14 kDa phosphohistidine phosphatase isoform 1 (NP_001264621.1) in Gallus gallus

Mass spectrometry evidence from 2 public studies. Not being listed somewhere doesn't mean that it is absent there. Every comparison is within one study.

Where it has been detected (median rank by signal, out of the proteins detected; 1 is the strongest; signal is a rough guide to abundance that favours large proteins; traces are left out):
  upper beak epithelium — rank 800 of 1500 (1 study)
  egg tooth — rank 810 of 1400 (1 study)
  DF-1 cells (Gallus gallus with Infectious bursal disease virus) — rank 1700 of 2900 (1 study)